Dimethylaniline monooxygenase [N-oxide-forming] 2 (Fmo2), Mus musculus

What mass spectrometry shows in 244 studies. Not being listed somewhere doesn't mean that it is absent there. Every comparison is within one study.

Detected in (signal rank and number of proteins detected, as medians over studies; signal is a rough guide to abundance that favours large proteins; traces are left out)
  superior mesenteric artery [rank 38 of 2400 (1 study)]
  lung [rank 84 of 5000 (22 studies, middle half 65 to 160)]
  aortic root [rank 75 of 2400 (1 study)]
  thoracic aorta [rank 110 of 4400 (2 studies, 68 to 160)]
  pulmonary artery smooth muscle cells [rank 110 of 2200 (1 study)]
  aorta [rank 140 of 2800 (6 studies, 69 to 270)]
  alveolar type 2 cells [rank 200 of 3700 (1 study)]
  lung neutrophils [rank 210 of 3800 (1 study)]
  aortic arch [rank 140 of 1700 (3 studies, 100 to 220)]
  saliva [rank 190 of 2700 (1 study)]
  carotid artery [rank 70 of 300 (1 study)]
  trachea [rank 180 of 1300 (1 study)]
  pericytes [rank 440 of 5000 (1 study)]
  small mesenteric artery [rank 220 of 1100 (1 study)]
  intestinal crypt (Paneth cell-enriched) [rank 310 of 1000 (1 study)]
  cecal submucosal edema [rank 470 of 2100 (1 study)]
  intestinal smooth muscle [rank 330 of 960 (1 study)]
  kidney tubules [rank 840 of 6100 (2 studies, 790 to 880)]
  lung tumor [rank 820 of 5000 (2 studies, 89 to 1600)]
  kidney [rank 830 of 4800 (28 studies, middle half 650 to 990)]
  gonadal adipose tissue [rank 980 of 6400 (1 study)]
  large intestine [rank 1100 of 7300 (1 study)]
  skeletal muscle endothelial cells [rank 360 of 810 (1 study)]
  lung endothelial cells [rank 390 of 900 (1 study)]
  right atrium [rank 1100 of 5500 (2 studies, 920 to 1200)]
  stomach [rank 1300 of 7700 (3 studies, 1200 to 1800)]
  jejunum [rank 1300 of 7600 (2 studies, 720 to 1900)]
  brain endothelial cells [rank 940 of 3700 (6 studies, 500 to 2000)]
  ileum [rank 1300 of 6100 (1 study)]
  visceral adipose tissue [rank 1400 of 6300 (2 studies, 970 to 1700)]
  tendon [rank 1000 of 3600 (1 study)]
  proximal colon [rank 1300 of 5900 (1 study)]
  distal colon [rank 1400 of 6000 (1 study)]
  gonadal white adipose tissue [rank 600 of 1000 (1 study)]
  epididymal white adipose tissue [rank 1400 of 5500 (4 studies, 910 to 1800)]
  kidney cortex [rank 770 of 1700 (1 study)]
  sperm [rank 1300 of 4200 (3 studies, 640 to 1600)]
  kidney (Mus musculus with Mouse kidney parvovirus) [rank 890 of 2100 (1 study)]
  forebrain [rank 1700 of 7600 (1 study)]
  heart endothelial cells [rank 560 of 820 (1 study)]
  left atrium [rank 1500 of 5300 (2 studies, 1400 to 1500)]
  colon [rank 1300 of 3700 (10 studies, middle half 1100 to 1600)]
  glomerulus [rank 1400 of 4200 (3 studies, 1400 to 1500)]
  middle cerebral artery [rank 700 of 1100 (1 study)]
  diaphragm [rank 1700 of 6100 (1 study)]
  small intestine [rank 1700 of 6000 (2 studies, 1300 to 2100)]
  peritoneal exudate cells [rank 1500 of 4700 (1 study)]
  type II pneumocytes [rank 900 of 1600 (1 study)]
  intestine [rank 2000 of 8000 (1 study)]
  subcutaneous white adipose tissue [rank 1800 of 6100 (3 studies, 1500 to 2300)]
  sciatic nerve [rank 2000 of 7000 (3 studies, 1500 to 2300)]
  spleen [rank 2200 of 8300 (3 studies, 1800 to 5700)]
  dorsal root ganglion [rank 2200 of 7900 (3 studies, 1100 to 2300)]
  subcutaneous adipose tissue [rank 2000 of 6200 (2 studies, 1400 to 2600)]
  forepaw [rank 1500 of 3500 (1 study)]
  prostate [rank 1400 of 3100 (2 studies)]
  cardiomyocytes [rank 1900 of 5800 (2 studies, 1300 to 2600)]
  pancreas [rank 2300 of 7400 (2 studies, 2100 to 2400)]
  heart left ventricle [rank 1900 of 5000 (3 studies, 840 to 2400)]
  liver-recruited macrophages [rank 1800 of 4600 (1 study)]
  gonadal white adipocytes [rank 2400 of 7600 (1 study)]
  heart [rank 1800 of 4500 (19 studies, middle half 1600 to 2400)]
  peritoneal mast cells [rank 1900 of 4700 (1 study)]
  submandibular gland [rank 1700 of 3900 (1 study)]
  soleus muscle [rank 2000 of 4800 (5 studies, 1000 to 2100)]
  colon epithelial cells [rank 2200 of 5800 (4 studies, 1700 to 2500)]
  adipose tissue [rank 2400 of 6500 (1 study)]
  colon epithelium (Mus musculus with Citrobacter rodentium) [rank 2400 of 6300 (1 study)]
  sublingual gland [rank 1900 of 3900 (1 study)]
  cecum [rank 2000 of 4200 (1 study)]
  glomeruli [rank 3100 of 9700 (1 study)]
  paw skin [rank 2600 of 6900 (2 studies, 2200 to 3000)]
  right ventricle [rank 2300 of 4900 (3 studies, 2000 to 2500)]
  brown adipose tissue [rank 2400 of 5300 (6 studies, 2000 to 3200)]
  liver [rank 2400 of 5400 (56 studies, middle half 1800 to 3000)]
  left ventricle [rank 2300 of 4900 (3 studies, 2300 to 2500)]
  quadriceps muscle [rank 2200 of 4700 (2 studies, 1900 to 2600)]
  muscle-tendon junction [rank 2000 of 3400 (1 study)]
  gastrocnemius muscle [rank 2400 of 4700 (2 studies, 2300 to 2500)]
  bone marrow [rank 3100 of 7600 (2 studies, 2500 to 3800)]
  skeletal muscle [rank 2500 of 4600 (3 studies, 950 to 4600)]
  intestinal epithelial cells [rank 3400 of 7300 (1 study)]
  muscle [rank 2400 of 3500 (1 study)]
  pancreatic islets [rank 3400 of 7000 (2 studies, 2100 to 4600)]
  lung fibroblasts [rank 3500 of 7100 (1 study)]
  pancreatic epithelial cells [rank 3100 of 5400 (1 study)]
  hepatocytes [rank 3600 of 7100 (2 studies, 2000 to 5200)]
  liver sinusoidal endothelial cells [rank 3500 of 6500 (1 study)]
  colon (Mus musculus with Citrobacter rodentium) [rank 3100 of 4700 (1 study)]
  hippocampus [rank 4100 of 6800 (1 study)]
  ovary [rank 3800 of 5900 (1 study)]
  splenic red pulp macrophages [rank 4100 of 6400 (1 study)]
  thymus [rank 4600 of 7900 (2 studies, 4100 to 5200)]
  cortex [rank 4300 of 6700 (1 study)]
  testis [rank 5000 of 8400 (3 studies, 4300 to 5900)]
  peritoneal macrophages [rank 4700 of 6800 (1 study)]
  kidney glomerulus [rank 5600 of 8800 (1 study)]

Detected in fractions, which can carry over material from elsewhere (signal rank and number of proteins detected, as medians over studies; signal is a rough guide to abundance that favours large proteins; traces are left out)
  lung, extracellular vesicles [rank 6 of 2600 (1 study)]
  lung, integral membranes [rank 22 of 2200 (1 study)]
  urinary bladder, integral membranes [rank 110 of 1800 (1 study)]
  kidney, integral membranes [rank 120 of 1700 (1 study)]
  lung, soluble fraction [rank 130 of 1900 (1 study)]
  lung, insoluble fraction [rank 180 of 2000 (1 study)]
  lung, nuclear extract [rank 350 of 7400 (1 study)]
  kidney, extracted fraction [rank 340 of 2300 (1 study)]
  adipocytes, extracellular vesicles [rank 340 of 1800 (1 study)]
  placenta, extracellular vesicles [rank 340 of 1200 (1 study)]
  intestine, integral membranes [rank 430 of 1900 (1 study)]
  kidney tubular epithelial cells, mitochondria [rank 400 of 1400 (1 study)]
  heart, membranes [rank 800 of 4900 (1 study)]
  brain microvessels, microvascular fragments [rank 1300 of 9100 (1 study)]
  liver, cytoplasm [rank 1700 of 6600 (1 study)]

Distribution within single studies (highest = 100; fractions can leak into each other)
  right atrium 100, left atrium 66, right ventricle 29, left ventricle 22
  kidney 100, brain 44, liver 23
  intestinal crypt (Paneth cell-enriched) 100, intestinal smooth muscle 79, intestinal villus 1
  lung 100, kidney 4, spleen 1
  tendon 100, muscle-tendon junction 26, skeletal muscle 17
  kidney 100, liver 39, brain 13
  lung 100, gonadal adipose tissue 10, large intestine 8, stomach 7, down to brain 1
  sciatic nerve 100, dorsal root ganglion 56, paw skin 54, dorsal spinal cord 2

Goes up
  membrane fraction of bone marrow cells from INR leukemic mice co-cultured with bone marrow endothelial cells; Compound 27 Elovl1 inhibitor (7 days) vs vehicle: 2.2x (n=3)
  interscapular brown adipose tissue of mice; high-fat diet vs normal chow diet: 1.6x (n=4)
  EpCAM+ colonic epithelial cells sorted from distal colon of C57BL/6 mice; C. rodentium-attached vs non-attached cells, wild-type infection at 6 dpi: 1.6x (n=3)
  EpCAM+ colonic epithelial cells sorted from distal colon of C57BL/6 mice; C. rodentium-attached vs non-attached cells, CRM12 infection at 6 dpi: 2x (n=3)
  cultured dorsal root ganglion explants of adult wild-type mice; oxaliplatin (50 uM, 48 h) vs vehicle: 1.5x (n=4)
  heart tissue of mice; heterozygous Chchd10 mutant knock-in vs wild type: 1.8x (n=4)
  hearts of mice; AAV wild-type Rbm20 vs PBS, in wild-type mice: 1.4x (n=4)
  kidney of C57BL/6J mice; 4 weeks vs 1 week of age: 2.8x (n=10)
  left ventricle of male C57BL/6J mice; old (20 months) vs young (3 months): 1.9x (n=5)
  liver of C57BL/6J mice; 4 weeks vs 1 week of age: 2.8x (n=10)
  quiescent primary lung fibroblasts from mice, grown to confluence in culture; 450 mOsm/l medium vs 350 mOsm/l control, both at 37 °C: 1.6x (n=2)
  quiescent primary lung fibroblasts from mice, grown to confluence in culture; 32 °C vs 37 °C, both in 350 mOsm/l medium: 1.4x (n=2)
  pancreatic islets of female mice; beta-cell Vps41 knockout vs floxed control: 6.9x (n=3)
  spleen of C57BL/6J mice; 4 weeks vs 1 week of age: quantified only in 4 weeks (n=10)
  striatum of 30-week-old male mice; PolgA mtDNA mutator vs wild type, both sedentary: 1.4x (n=4)
  ventricular septum of male C57BL/6J mice; old (20 months) vs young (3 months): 1.7x (n=5)

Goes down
  adipocyte-derived extracellular vesicles from epididymal white adipose tissue of male C57BL/6J mice, isolated by ultracentrifugation; obese vs lean mice, ultracentrifugation-isolated AdEVs: 2.1x (n=4)
  aorta segments of adult male Apoe-/- mice; angiotensin II infusion vs saline: 2.2x (n=48)
  aorta segments of adult male Ldlr-/- mice; angiotensin II infusion vs saline: 2.4x (n=48)
  aorta of Ldlr-deficient mice; high-fat diet vs regular chow diet, 6 months: 1.9x (n=4)
  aortic arch of 10-week-old mice (formalin-fixed, paraffin-embedded); LmnaG609G/G609G progeria (Mmp13+/+) vs wild type: 2.4x (n=5)
  B cells purified from lymph nodes of adult C57BL/6 mice; anti-CD40 (40 h) vs naive: 2.9x (n=3)
  carotid artery and aortic vessel segments of ApoE-/- C57BL/6J mice on a high-fat diet after tandem stenosis surgery; unstable plaque vs healthy plaque-free artery: 2.1x (n=8)
  CD8+ T cells from wild-type mice; CD3/CD28 stimulation for 48 h vs not stimulated, Foxk1 knockout: quantified only in KO unstimulated (n=4)
  decellularized extracellular matrix of colon from mice; DSS colitis day 10 vs healthy: 3.7x (n=5)
  decellularized extracellular matrix of colon from mice; DSS colitis day 38 vs healthy: 4.7x (n=5)
  decellularized extracellular matrix of colon from mice; DSS colitis day 80 vs healthy: 3.6x (n=5)
  epididymal visceral white adipose tissue of mice; 8 weeks high-fat diet vs 8 weeks regular chow: 3.6x (n=5)
  epididymal visceral white adipose tissue of mice; 4 weeks high-fat diet then 4 weeks chow vs 8 weeks regular chow: 2.9x (n=5)
  medium conditioned for 24 h by gonadal white adipose tissue adipocytes from high-fat-diet-fed mice; medium from Atg7 knockout adipocytes vs medium from wild type adipocytes, both on high-fat diet: 1.9x (n=4)
  primary hepatocytes isolated from mouse liver, cultured; Lrrc58 siRNA B vs scramble siRNA: 3.2x (n=5)
  intestinal epithelial cells isolated from the colon of mice; wild-type Citrobacter rodentium infection vs uninfected: 1.5x (n=2)
  kidney of adult mice; unilateral ureteral obstruction vs sham operation: 11x (n=5)
  lung tissue of mice; bleomycin-induced fibrosis at day 28 vs healthy day 0: 1.7x (n=4)
  lung tissue of mice; bleomycin vs saline, in Vcan heterozygous mice: 2.5x (n=3)
  lung of adult C57BL/6J mice; bleomycin (21 days) vs PBS, in wild type: 1.8x (n=3)
  superior mesenteric artery of 14-week-old mice; smooth muscle-specific LRP1 knockout vs wild type: 3.9x (n=4)
  visceral white adipose tissue of adult male C57BL/6 mice; high-fat diet vs control diet: 2.2x (n=6)

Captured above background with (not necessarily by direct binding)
  sciatic nerve axoplasm of mice, pulled down with biotinylated RNA; B2 SINE 5' fragment RNA pull-down vs biotin-only pull-down: 2.9x (n=3)
  sciatic nerve axoplasm of mice, pulled down with biotinylated RNA; B2 SINE 3' fragment RNA pull-down vs biotin-only pull-down: 2.4x (n=3)

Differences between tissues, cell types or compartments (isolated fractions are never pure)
  Mus musculus; isolated brain endothelial cells vs full brain tissue: 78x higher (n=4)
  Mus musculus; distal vs proximal colon epithelium: 2.5x higher (n=4)
  Mus musculus; cranial vs spinal motor neurons, both untreated at 0 h: 2.9x higher (n=2)
  laser-capture microdissected regions of mouse small intestine; crypt region (Paneth cell-enriched) vs villi: 47x higher (n=3)
  Mus musculus; villi vs crypts, both pair-fed: 3.9x lower (n=7)
  Mus musculus; kidney vs brain: 2.3x higher (n=2)
  Mus musculus; kidney vs brain: 7.6x higher (n=2)
  Mus musculus nuclear extract; kidney vs liver, ZT7: 3.4x higher (n=3)
  Mus musculus nuclear extract; kidney vs liver, ZT10: 4.5x higher (n=3)
  heart tissue of mice; left atrium vs left ventricle: 2.9x higher (n=3)
  Mus musculus; liver vs brain: 1.9x lower (n=2)
  Mus musculus; liver vs brain: 3x higher (n=2)
  Mus musculus; lung vs kidney: 16x higher (n=3)
  Mus musculus membranes; lung vs liver: 1300x higher (n=3)
  Mus musculus nuclear extract; lung vs liver, ZT7: 72x higher (n=3)
  Mus musculus nuclear extract; lung vs liver, ZT10: 30x higher (n=3)
  heart tissue of mice; right atrium vs right ventricle: 3.4x higher (n=3)
  soleus muscle of mice, dissected into parts; tendon vs central muscle: 5.2x higher (n=4)
  soleus muscle of mice, dissected into parts; tendon vs muscle-tendon junction: 3.2x higher (n=4)